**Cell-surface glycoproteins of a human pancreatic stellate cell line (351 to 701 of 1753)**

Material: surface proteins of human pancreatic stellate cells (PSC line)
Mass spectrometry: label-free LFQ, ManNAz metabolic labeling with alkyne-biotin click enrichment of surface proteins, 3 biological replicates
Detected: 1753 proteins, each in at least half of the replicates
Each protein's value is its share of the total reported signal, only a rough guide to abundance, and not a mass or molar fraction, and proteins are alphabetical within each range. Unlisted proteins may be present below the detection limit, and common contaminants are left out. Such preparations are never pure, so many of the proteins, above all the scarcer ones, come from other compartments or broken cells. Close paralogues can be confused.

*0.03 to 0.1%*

| gene | protein | annotated in |
| --- | --- | --- |
| CADM3 | Cell adhesion molecule 3 | cell membrane and cell junction |
| CCT2 | T-complex protein 1 subunit beta | cytoplasm |
| CCT6A | T-complex protein 1 subunit zeta | cytoplasm |
| CLDND1 | Claudin domain-containing protein 1 | cell junction and tight junction |
| COL6A1 | Collagen alpha-1(VI) chain | secreted and extracellular space |
| GARS1 | Glycine--tRNA ligase | cytoplasm and cell projection |
| HEG1 | Protein HEG homolog 1 | cell membrane and cell junction |
| HSPA8 | Heat shock cognate 71 kDa protein | cytoplasm and melanosome |
| HSPG2 | Basement membrane-specific heparan sulfate proteoglycan core protein | secreted and extracellular space |
| LTBP1 | Latent-transforming growth factor beta-binding protein 1 | secreted and extracellular space |
| RAB13 | Ras-related protein Rab-13 | cell membrane and cytoplasmic vesicle membrane |
| SLC27A3 | Long-chain fatty acid transport protein 3 | mitochondrion |
| STEAP3 | Metalloreductase STEAP3 | endosome membrane |
| TGFB1 | Transforming growth factor beta-1 proprotein | secreted and extracellular space |
| TGFBR3 | Transforming growth factor beta receptor type 3 | cell membrane and secreted |

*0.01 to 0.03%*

| gene name | protein name | annotated in |
| --- | --- | --- |
| ABCA6 | ATP-binding cassette sub-family A member 6 | Golgi |
| ABCA9 | ATP-binding cassette sub-family A member 9 | membrane |
| ABCC3 | ATP-binding cassette sub-family C member 3 | basolateral cell membrane and basal cell membrane |
| ABCF2 | ATP-binding cassette sub-family F member 2 |  |
| ABCF3 | ATP-binding cassette sub-family F member 3 |  |
| ABHD12 | Lysophosphatidylserine lipase ABHD12 | endoplasmic reticulum |
| ABHD16A | Phosphatidylserine lipase ABHD16A | membrane |
| ACAA1 | 3-ketoacyl-CoA thiolase, peroxisomal | peroxisome |
| ACAA2 | 3-ketoacyl-CoA thiolase, mitochondrial | mitochondrion |
| ACADVL | Very long-chain specific acyl-CoA dehydrogenase, mitochondrial | mitochondrion |
| ADAM10 | Disintegrin and metalloproteinase domain-containing protein 10 | cell membrane and Golgi |
| ADAM15 | Disintegrin and metalloproteinase domain-containing protein 15 | endomembrane system and cell junction |
| ADAMTSL4 | ADAMTS-like protein 4 | secreted and extracellular space |
| ADCY6 | Adenylate cyclase type 6 | cell membrane and cell projection |
| ADCY7 | Adenylate cyclase type 7 | membrane |
| ADGRL4 | Adhesion G protein-coupled receptor L4 | cell membrane |
| ADSL | Adenylosuccinate lyase |  |
| AFG3L2 | Mitochondrial inner membrane m-AAA protease component AFG3L2 | mitochondrion |
| ALDH1A3 | Retinaldehyde dehydrogenase 3 | cytoplasm |
| ANKH | Mineralization regulator ANKH | cell membrane |
| ANXA6 | Annexin A6 | cytoplasm and melanosome |
| APOOL | MICOS complex subunit MIC27 | mitochondrion |
| ARF6 | ADP-ribosylation factor 6 | cytoplasm and cytosol |
| ARL8B | ADP-ribosylation factor-like protein 8B | late endosome membrane and lysosome |
| ASPH | Aspartyl/asparaginyl beta-hydroxylase | endoplasmic reticulum and sarcoplasmic reticulum membrane |
| ATP13A3 | Polyamine-transporting ATPase 13A3 | recycling endosome membrane and early endosome membrane |
| ATP2A2 | Sarcoplasmic/endoplasmic reticulum calcium ATPase 2 | endoplasmic reticulum and sarcoplasmic reticulum membrane |
| ATP5MG | ATP synthase F(0) complex subunit g, mitochondrial | mitochondrion |
| ATP5MK | ATP synthase F(0) complex subunit k, mitochondrial | mitochondrion |
| ATP5PB | ATP synthase peripheral stalk subunit b, mitochondrial | mitochondrion |
| ATP7A | Copper-transporting ATPase 1 | Golgi and cell membrane |
| BDKRB2 | B2 bradykinin receptor | cell membrane |
| BMPR2 | Bone morphogenetic protein receptor type-2 | cell membrane |
| BTN3A1/BTN3A3/BTN3A2 | Butyrophilin subfamily 3 member A1 | cell membrane |
| CA12 | Carbonic anhydrase 12 | membrane and cell membrane |
| CAD | Multifunctional protein CAD | cytoplasm and nucleus |
| CAPZB | F-actin-capping protein subunit beta | cytoplasm and cytoskeleton |
| CAT | Catalase | peroxisome |
| CAVIN1 | Caveolae-associated protein 1 | membrane and caveola |
| CCT5 | T-complex protein 1 subunit epsilon | cytoplasm and cytoskeleton |
| CCT7 | T-complex protein 1 subunit eta | cytoplasm |
| CLEC14A | C-type lectin domain family 14 member A | membrane |
| CLU | Clusterin | secreted and cytoplasm |
| CNN2 | Calponin-2 |  |
| CNNM3 | Metal transporter CNNM3 | cell membrane |
| CNP | 2',3'-cyclic-nucleotide 3'-phosphodiesterase | membrane and melanosome |
| COL18A1 | Collagen alpha-1(XVIII) chain | secreted and extracellular space |
| COPG1 | Coatomer subunit gamma-1 | cytoplasm and Golgi |
| CPD | Carboxypeptidase D | cell membrane |
| CPZ | Carboxypeptidase Z | secreted and extracellular space |
| CSF1 | Macrophage colony-stimulating factor 1 | cell membrane and secreted |
| CSNK2A2 | Casein kinase II subunit alpha' | nucleus and cytoplasm |
| CTSB | Cathepsin B | lysosome and melanosome |
| CTTN | Src substrate cortactin | cytoplasm and cytoskeleton |
| CYC1 | Cytochrome c1, heme protein, mitochondrial | mitochondrion |
| CYP1B1 | Cytochrome P450 1B1 | endoplasmic reticulum and microsome membrane |
| DDR1 | Epithelial discoidin domain-containing receptor 1 | cell membrane and secreted |
| DDX3X | ATP-dependent RNA helicase DDX3X |  |
| DHCR7 | 7-dehydrocholesterol reductase | endoplasmic reticulum |
| DNAJC11 | DnaJ homolog subfamily C member 11 | mitochondrion |
| DNASE1L1 | Deoxyribonuclease-1-like 1 | endoplasmic reticulum |
| DNM2 | Dynamin-2 | cytoplasm and cytoskeleton |
| EDIL3 | EGF-like repeat and discoidin I-like domain-containing protein 3 | secreted |
| EFNB2 | Ephrin-B2 | cell membrane and cell junction |
| EHD1 | EH domain-containing protein 1 | recycling endosome membrane and early endosome membrane |
| EHHADH | Peroxisomal bifunctional enzyme | peroxisome |
| EIF4G2 | Eukaryotic translation initiation factor 4 gamma 2 |  |
| ELFN1 | Protein ELFN1 | membrane and cell projection |
| ELFN2 | Protein phosphatase 1 regulatory subunit 29 | membrane |
| ENPEP | Glutamyl aminopeptidase | cell membrane |
| EPHA4 | Ephrin type-A receptor 4 | cell membrane and cell projection |
| ERBIN | Erbin | cell junction and hemidesmosome |
| ERGIC1 | Endoplasmic reticulum-Golgi intermediate compartment protein 1 | endoplasmic reticulum and Golgi |
| ESYT2 | Extended synaptotagmin-2 | cell membrane and endoplasmic reticulum |
| EVI2B | Protein EVI2B | membrane |
| EXOC4 | Exocyst complex component 4 | midbody and midbody ring |
| FADS2 | Acyl-CoA 6-desaturase | endoplasmic reticulum |
| FADS3 | Fatty acid desaturase 3 | endoplasmic reticulum |
| FAM171B | Protein FAM171B | cytoplasmic granule and membrane |
| FARSA | Phenylalanine--tRNA ligase alpha subunit | cytoplasm |
| FASN | Fatty acid synthase | cytoplasm and melanosome |
| FAU | Ubiquitin-like FUBI-ribosomal protein eS30 fusion protein | cytoplasm and nucleus |
| FBLN1 | Fibulin-1 | secreted and extracellular space |
| FECH | Ferrochelatase, mitochondrial | mitochondrion |
| FHL2 | Four and a half LIM domains protein 2 | cytoplasm and nucleus |
| FKBP5 | Peptidyl-prolyl cis-trans isomerase FKBP5 | cytoplasm and nucleus |
| G6PD | Glucose-6-phosphate 1-dehydrogenase | cytoplasm and cytosol |
| GFPT2 | Glutamine--fructose-6-phosphate aminotransferase [isomerizing] 2 |  |
| GGCX | Vitamin K-dependent gamma-carboxylase | endoplasmic reticulum |
| GJA1 | Gap junction alpha-1 protein | cell membrane and cell junction |
| GLRX | Glutaredoxin-1 | cytoplasm |
| GMPPA | Mannose-1-phosphate guanylyltransferase regulatory subunit alpha | cytoplasm |
| GPI | Glucose-6-phosphate isomerase |  |
| GSN | Gelsolin | cytoplasm and cytoskeleton |
| GSTK1 | Glutathione S-transferase kappa 1 | peroxisome |
| H1-4/H1-3 | Histone H1.4 | nucleus and chromosome |
| H1-5 | Histone H1.5 | nucleus and chromosome |
| H2AC7/H2AC14/H2AJ/… | Histone H2A type 1-D | nucleus and chromosome |
| H2BC13/H2BC14/H2BC15/… | Histone H2B type 1-L | nucleus and chromosome |
| HACD3 | Very-long-chain (3R)-3-hydroxyacyl-CoA dehydratase 3 | endoplasmic reticulum |
| HADHA | Trifunctional enzyme subunit alpha, mitochondrial | mitochondrion |
| HADHB | Trifunctional enzyme subunit beta, mitochondrial | mitochondrion and endoplasmic reticulum |
| HDLBP | Vigilin | cytoplasm and nucleus |
| HMGA1 | High mobility group protein HMG-I/HMG-Y | nucleus and chromosome |
| HNRNPM | Heterogeneous nuclear ribonucleoprotein M | nucleus and nucleolus |
| HSD17B11 | Estradiol 17-beta-dehydrogenase 11 | endoplasmic reticulum and lipid droplet |
| HSD17B4 | Peroxisomal multifunctional enzyme type 2 | peroxisome |
| HSDL2 | Hydroxysteroid dehydrogenase-like protein 2 | peroxisome and mitochondrion |
| HSP90AA1 | Heat shock protein HSP 90-alpha | nucleus and cytoplasm |
| HSPA9 | Stress-70 protein, mitochondrial | mitochondrion and nucleus |
| HSPB6 | Heat shock protein beta-6 | cytoplasm and nucleus |
| HSPD1 | 60 kDa heat shock protein, mitochondrial | mitochondrion |
| HTRA1 | Serine protease HTRA1 | cell membrane and secreted |
| IARS2 | Isoleucine--tRNA ligase, mitochondrial | mitochondrion |
| IDH3B | Isocitrate dehydrogenase [NAD] subunit beta, mitochondrial | mitochondrion |
| IFNGR1 | Interferon gamma receptor 1 | cell membrane |
| IGSF8 | Immunoglobulin superfamily member 8 | cell membrane |
| IL17RA | Interleukin-17 receptor A | cell membrane and secreted |
| IL18R1 | Interleukin-18 receptor 1 | membrane |
| ILVBL | 2-hydroxyacyl-CoA lyase 2 | endoplasmic reticulum |
| INSR | Insulin receptor | cell membrane and late endosome |
| IPO7 | Importin-7 | cytoplasm and nucleus |
| IQGAP1 | Ras GTPase-activating-like protein IQGAP1 | cell membrane and nucleus |
| ISLR | Immunoglobulin superfamily containing leucine-rich repeat protein | secreted |
| ITGA10 | Integrin alpha-10 | membrane |
| JAG1 | Protein jagged-1 | membrane and cell membrane |
| KANK2 | KN motif and ankyrin repeat domain-containing protein 2 | cytoplasm and mitochondrion |
| KIF5B | Kinesin-1 heavy chain | cytoplasm and cytoskeleton |
| LAMA4 | Laminin subunit alpha-4 | secreted and extracellular space |
| LAMC1 | Laminin subunit gamma-1 | secreted and extracellular space |
| LDHB | L-lactate dehydrogenase B chain | cytoplasm and mitochondrion |
| LIMA1 | LIM domain and actin-binding protein 1 | cytoplasm and cell junction |
| LOXL2 | Lysyl oxidase homolog 2 | secreted and extracellular space |
| LRP4 | Low-density lipoprotein receptor-related protein 4 | cell membrane |
| LRP6 | Low-density lipoprotein receptor-related protein 6 | cell membrane and endoplasmic reticulum |
| LRP8 | Low-density lipoprotein receptor-related protein 8 | cell membrane and secreted |
| LRRC59 | Leucine-rich repeat-containing protein 59 | microsome membrane and endoplasmic reticulum |
| MAOA | Amine oxidase [flavin-containing] A | mitochondrion |
| MAP4 | Microtubule-associated protein 4 | cytoplasm and cytoskeleton |
| MAP4K4 | non-specific serine/threonine protein kinase |  |
| MBNL1 | Muscleblind-like protein 1 | nucleus and cytoplasm |
| MGRN1 | E3 ubiquitin-protein ligase MGRN1 | early endosome and cytoplasm |
| MICA | MHC class I polypeptide-related sequence A | cell membrane and cytoplasm |
| MOGS | Mannosyl-oligosaccharide glucosidase | endoplasmic reticulum |
| MOXD1 | DBH-like monooxygenase protein 1 | endoplasmic reticulum |
| MPC2 | Mitochondrial pyruvate carrier 2 | mitochondrion |
| MPDU1 | Mannose-P-dolichol utilization defect 1 protein | membrane |
| MTCH1 | Mitochondrial carrier homolog 1 | mitochondrion |
| MTCH2 | Mitochondrial carrier homolog 2 | mitochondrion |
| MTOR | Serine/threonine-protein kinase mTOR | lysosome and endoplasmic reticulum |
| MYADM | Myeloid-associated differentiation marker | membrane |
| MYO1C | Unconventional myosin-Ic | cytoplasm and nucleus |
| MYO9B | Unconventional myosin-IXb | cytoplasm and cell cortex |
| MYOF | Myoferlin | cell membrane and nucleus |
| NDUFA10 | NADH dehydrogenase [ubiquinone] 1 alpha subcomplex subunit 10, mitochondrial | mitochondrion |
| NDUFB4 | NADH dehydrogenase [ubiquinone] 1 beta subcomplex subunit 4 | mitochondrion |
| NECTIN1 | Nectin-1 | cell membrane and cell junction |
| NEGR1 | Neuronal growth regulator 1 | cell membrane |
| NFASC | Neurofascin | cell membrane and cell junction |
| NID2 | Nidogen-2 | secreted and extracellular space |
| NLRX1 | NLR family member X1 | mitochondrion |
| NOTCH1 | Neurogenic locus notch homolog protein 1 | cell membrane and late endosome membrane |
| NPR3 | Atrial natriuretic peptide receptor 3 | cell membrane |
| NRK | Nik-related protein kinase |  |
| NRXN3 | Neurexin-3-beta | presynaptic cell membrane |
| NSDHL | Sterol-4-alpha-carboxylate 3-dehydrogenase, decarboxylating | endoplasmic reticulum and lipid droplet |
| OLR1 | Oxidized low-density lipoprotein receptor 1 | cell membrane and membrane raft |
| OXA1L | Mitochondrial inner membrane protein OXA1L | mitochondrion |
| OXTR | Oxytocin receptor | cell membrane |
| P4HB | Protein disulfide-isomerase | endoplasmic reticulum and melanosome |
| PARP14 | Protein mono-ADP-ribosyltransferase PARP14 | nucleus and cytoplasm |
| PCBP2 | Poly(rC)-binding protein 2 | nucleus and cytoplasm |
| PCDHGA10 | Protocadherin gamma-A10 | cell membrane |
| PCDHGA4 | Protocadherin gamma-A4 | cell membrane |
| PCDHGB4 | Protocadherin gamma-B4 | cell membrane |
| PCDHGB5 | Protocadherin gamma-B5 | cell membrane |
| PCMT1 | Protein-L-isoaspartate(D-aspartate) O-methyltransferase | cytoplasm and cytosol |
| PDCD1LG2 | Programmed cell death 1 ligand 2 | secreted and endomembrane system |
| PDHA1 | Pyruvate dehydrogenase E1 component subunit alpha, somatic form, mitochondrial | mitochondrion |
| PDIA6 | Protein disulfide-isomerase A6 | endoplasmic reticulum and cell membrane |
| PDLIM5 | PDZ and LIM domain protein 5 | postsynaptic density and presynapse |
| PDLIM7 | PDZ and LIM domain protein 7 | cytoplasm and cytoskeleton |
| PEAK1 | Inactive tyrosine-protein kinase PEAK1 | cytoplasm and cytoskeleton |
| PEX11B | Peroxisomal membrane protein 11B | peroxisome |
| PFKL | ATP-dependent 6-phosphofructokinase, liver type | cytoplasm |
| PFKP | ATP-dependent 6-phosphofructokinase, platelet type | cytoplasm |
| PGK1 | Phosphoglycerate kinase 1 | cytoplasm and cytosol |
| PHLDB1 | Pleckstrin homology-like domain family B member 1 |  |
| PKP1 | Plakophilin-1 | cell junction and desmosome |
| PLAC9 | Placenta-specific protein 9 | secreted |
| PLIN3 | Perilipin-3 | lipid droplet and endosome membrane |
| PLOD1 | Procollagen-lysine,2-oxoglutarate 5-dioxygenase 1 | rough endoplasmic reticulum membrane |
| PLOD2 | Procollagen-lysine,2-oxoglutarate 5-dioxygenase 2 | rough endoplasmic reticulum membrane |
| PLXNB1 | Plexin-B1 | cell membrane and secreted |
| PRDX2 | Peroxiredoxin-2 | cytoplasm |
| PRDX6 | Peroxiredoxin-6 | cytoplasm and lysosome |
| PTGER2 | Prostaglandin E2 receptor EP2 subtype | cell membrane |
| PTPRE | Receptor-type tyrosine-protein phosphatase epsilon | cell membrane and cytoplasm |
| PTPRF | Receptor-type tyrosine-protein phosphatase F | membrane |
| PTPRS | Receptor-type tyrosine-protein phosphatase S | cell membrane and cell projection |
| PTX3 | Pentraxin-related protein PTX3 | secreted |
| PUM1 | Pumilio homolog 1 | cytoplasm and p-body |
| PYCR1 | Pyrroline-5-carboxylate reductase 1, mitochondrial | mitochondrion |
| RAN | GTP-binding nuclear protein Ran | nucleus and cytoplasm |
| RARS2 | Probable arginine--tRNA ligase, mitochondrial | mitochondrion |
| RDH10 | Retinol dehydrogenase 10 | microsome membrane and endoplasmic reticulum |
| RELL1 | RELT-like protein 1 | cell membrane |
| RER1 | Protein RER1 | Golgi |
| RFTN2 | Raftlin-2 | cell membrane |
| RNF149 | E3 ubiquitin-protein ligase RNF149 | membrane |
| RO60 | RNA-binding protein RO60 | cytoplasm |
| ROR1 | Inactive tyrosine-protein kinase transmembrane receptor ROR1 | membrane and cell projection |
| RPL10 | Large ribosomal subunit protein uL16 | cytoplasm |
| RPL11 | Large ribosomal subunit protein uL5 | nucleus and nucleolus |
| RPL12 | Large ribosomal subunit protein uL11 | cytoplasm |
| RPL13 | Large ribosomal subunit protein eL13 | cytoplasm |
| RPL14 | Large ribosomal subunit protein eL14 | cytoplasm |
| RPL15 | Large ribosomal subunit protein eL15 | cytoplasm |
| RPL17 | Large ribosomal subunit protein uL22 | cytoplasm |
| RPL19 | Large ribosomal subunit protein eL19 | cytoplasm |
| RPL21 | Large ribosomal subunit protein eL21 | cytoplasm and cytosol |
| RPL23 | Large ribosomal subunit protein uL14 | cytoplasm |
| RPL27 | Large ribosomal subunit protein eL27 | cytoplasm and cytosol |
| RPL27A | Large ribosomal subunit protein uL15 | cytoplasm |
| RPL28 | Large ribosomal subunit protein eL28 | cytoplasm |
| RPL29 | Large ribosomal subunit protein eL29 | cytoplasm |
| RPL3 | Large ribosomal subunit protein uL3 | nucleus and nucleolus |
| RPL31 | Large ribosomal subunit protein eL31 | cytoplasm |
| RPL32 | Large ribosomal subunit protein eL32 | cytoplasm |
| RPL36 | Large ribosomal subunit protein eL36 | cytoplasm and cytosol |
| RPL37A | Large ribosomal subunit protein eL43 | cytoplasm |
| RPL38 | Large ribosomal subunit protein eL38 | cytoplasm |
| RPL5 | Large ribosomal subunit protein uL18 | cytoplasm and nucleus |
| RPL8 | Large ribosomal subunit protein uL2 | cytoplasm |
| RPN2 | Dolichyl-diphosphooligosaccharide--protein glycosyltransferase subunit 2 | endoplasmic reticulum |
| RPS10 | Small ribosomal subunit protein eS10 | cytoplasm and nucleus |
| RPS11 | Small ribosomal subunit protein uS17 | cytoplasm and nucleus |
| RPS12 | Small ribosomal subunit protein eS12 | cytoplasm and nucleus |
| RPS13 | Small ribosomal subunit protein uS15 | cytoplasm and nucleus |
| RPS23 | Small ribosomal subunit protein uS12 | cytoplasm and cytosol |
| RPS24 | Small ribosomal subunit protein eS24 | cytoplasm and nucleus |
| RPS27 | Small ribosomal subunit protein eS27 | cytoplasm and nucleus |
| RPS27L | Ribosomal protein eS27-like |  |
| RPS7 | Small ribosomal subunit protein eS7 | cytoplasm and cytoskeleton |
| RPS8 | Small ribosomal subunit protein eS8 | cytoplasm and membrane |
| RPS9 | Small ribosomal subunit protein uS4 | cytoplasm and nucleus |
| RTCB | RNA-splicing ligase RtcB homolog | nucleus and cytoplasm |
| RTN4 | Reticulon-4 | endoplasmic reticulum and cell membrane |
| S1PR1 | Sphingosine 1-phosphate receptor 1 | cell membrane and endosome |
| S1PR2 | Sphingosine 1-phosphate receptor 2 | cell membrane |
| SCARB1 | Scavenger receptor class B member 1 | cell membrane and membrane |
| SDC3 | Syndecan-3 | cell membrane |
| SDC4 | Syndecan-4 | membrane and secreted |
| SEC31A | Protein transport protein Sec31A | cytoplasm and cytoplasmic vesicle |
| SEC61G | Protein transport protein Sec61 subunit gamma | endoplasmic reticulum |
| SEMA7A | Semaphorin-7A | cell membrane |
| SEPTIN11 | Septin-11 | cytoplasm and cytoskeleton |
| SEPTIN7 | Septin-7 | cytoplasm and chromosome |
| SEPTIN9 | Septin-9 | cytoplasm and cytoskeleton |
| SERBP1 | SERPINE1 mRNA-binding protein 1 | cytoplasm and nucleus |
| SLC12A7 | Solute carrier family 12 member 7 | cell membrane |
| SLC16A2 | Monocarboxylate transporter 8 | cell membrane and apical cell membrane |
| SLC1A1 | Excitatory amino acid transporter 3 | cell membrane and apical cell membrane |
| SLC20A1 | Sodium-dependent phosphate transporter 1 | cell membrane |
| SLC20A2 | Sodium-dependent phosphate transporter 2 | cell membrane and apical cell membrane |
| SLC23A2 | Solute carrier family 23 member 2 | cell membrane |
| SLC25A13 | Electrogenic aspartate/glutamate antiporter SLC25A13, mitochondrial | mitochondrion |
| SLC25A15 | Mitochondrial ornithine transporter 1 | mitochondrion |
| SLC25A22 | Mitochondrial glutamate carrier 1 | mitochondrion |
| SLC25A4 | ADP/ATP translocase 1 | mitochondrion and membrane |
| SLC26A2 | Sulfate transporter | cell membrane and apical cell membrane |
| SLC26A6 | Solute carrier family 26 member 6 | cell membrane and apical cell membrane |
| SLC29A1 | Equilibrative nucleoside transporter 1 | basolateral cell membrane and apical cell membrane |
| SLC2A1 | Solute carrier family 2, facilitated glucose transporter member 1 | cell membrane and melanosome |
| SLC35E1 | Solute carrier family 35 member E1 | membrane |
| SLC39A10 | Zinc transporter ZIP10 | cell membrane and apical cell membrane |
| SLC39A6 | Zinc transporter ZIP6 | cell membrane and cell projection |
| SLC40A1 | Ferroportin | cell membrane and basolateral cell membrane |
| SLC43A1 | Large neutral amino acids transporter small subunit 3 | cell membrane and apical cell membrane |
| SLC43A3 | Equilibrative nucleobase transporter 1 | basolateral cell membrane |
| SLC4A4 | Electrogenic sodium bicarbonate cotransporter 1 | basolateral cell membrane and cell membrane |
| SLC52A2 | Solute carrier family 52, riboflavin transporter, member 2 | cell membrane |
| SLC5A6 | Sodium-dependent multivitamin transporter | cell membrane and apical cell membrane |
| SLC6A6 | Sodium- and chloride-dependent taurine transporter | cell membrane |
| SLC6A8 | Sodium- and chloride-dependent creatine transporter 1 | cell membrane and apical cell membrane |
| SLIT2 | Slit homolog 2 protein | secreted |
| SND1 | Staphylococcal nuclease domain-containing protein 1 | cytoplasm and nucleus |
| SPPL2B | Signal peptide peptidase-like 2B | cell membrane and Golgi |
| SQSTM1 | Sequestosome-1 | cytoplasmic vesicle and autophagosome |
| STAT1 | Signal transducer and activator of transcription 1-alpha/beta | cytoplasm and nucleus |
| STT3A | Dolichyl-diphosphooligosaccharide--protein glycosyltransferase subunit STT3A | endoplasmic reticulum |
| SUCLG1 | Succinate--CoA ligase [ADP/GDP-forming] subunit alpha, mitochondrial | mitochondrion |
| SURF4 | Surfeit locus protein 4 | endoplasmic reticulum and Golgi |
| SUSD5 | Sushi domain-containing protein 5 | membrane |
| TAGAP | T-cell activation Rho GTPase-activating protein |  |
| TAGLN | Transgelin | cytoplasm |
| TAMM41 | Phosphatidate cytidylyltransferase, mitochondrial | mitochondrion |
| TAP2 | Antigen peptide transporter 2 | endoplasmic reticulum |
| TBC1D2B | TBC1 domain family member 2B | early endosome |
| TEK | Angiopoietin-1 receptor | cell membrane and cell junction |
| TGM2 | Protein-glutamine gamma-glutamyltransferase 2 | cytoplasm and cytosol |
| THBS1 | Thrombospondin-1 | secreted and cell surface |
| TIMM44 | Mitochondrial import inner membrane translocase subunit TIM44 | mitochondrion |
| TMEM126A | Transmembrane protein 126A | mitochondrion |
| TMEM132A | Transmembrane protein 132A | Golgi and endoplasmic reticulum |
| TMEM214 | Transmembrane protein 214 | endoplasmic reticulum |
| TMTC3 | Protein O-mannosyl-transferase TMTC3 | membrane and endoplasmic reticulum |
| TNFRSF1A | Tumor necrosis factor receptor superfamily member 1A | cell membrane and Golgi |
| TNFRSF1B | Tumor necrosis factor receptor superfamily member 1B | cell membrane and secreted |
| TNPO1 | Transportin-1 | cytoplasm and nucleus |
| TPM4 | Tropomyosin alpha-4 chain | cytoplasm and cytoskeleton |
| TPP1 | Tripeptidyl-peptidase 1 | lysosome and melanosome |
| TRIO | Triple functional domain protein | cytoplasm and cell projection |
| TSPAN14 | Tetraspanin-14 | cell membrane |
| TTYH3 | Protein tweety homolog 3 | cell membrane |
| TUBA1B/TUBA4A | Tubulin alpha-1B chain | cytoplasm and cytoskeleton |
| TUBB3 | Tubulin beta-3 chain | cytoplasm and cytoskeleton |
| TXNDC5 | Thioredoxin domain-containing protein 5 | endoplasmic reticulum |
| TXNIP | Thioredoxin-interacting protein | cytoplasm and nucleus |
| TYRO3 | Tyrosine-protein kinase receptor TYRO3 | cell membrane |
| UBR4 | E3 ubiquitin-protein ligase UBR4 | cytoplasm and cytoskeleton |
| ULBP2 | UL16-binding protein 2 | cell membrane and endoplasmic reticulum |
| UNC5B | Netrin receptor UNC5B | cell membrane and membrane raft |
| UPF1 | Regulator of nonsense transcripts 1 | cytoplasm and p-body |
| USP9X | Ubiquitin carboxyl-terminal hydrolase 9X | cytoplasm and cytosol |
| UTRN | Utrophin | postsynaptic cell membrane and cytoplasm |
| VASP | Vasodilator-stimulated phosphoprotein | cytoplasm and cytoskeleton |
| VAT1 | Synaptic vesicle membrane protein VAT-1 homolog | cytoplasm and mitochondrion |
| VCAM1 | Vascular cell adhesion protein 1 | cell membrane and secreted |
| VPS4A | Vacuolar protein sorting-associated protein 4A | late endosome membrane and midbody |
| VSIR | V-type immunoglobulin domain-containing suppressor of T-cell activation | cell membrane |
| WNT5A | Protein Wnt-5a | secreted and extracellular space |
| XPO1 | Exportin-1 | cytoplasm and nucleus |
| YWHAQ | 14-3-3 protein theta | cytoplasm |
| ZMPSTE24 | CAAX prenyl protease 1 homolog | endoplasmic reticulum and nucleus |
| ZYX | Zyxin | cytoplasm and cytoskeleton |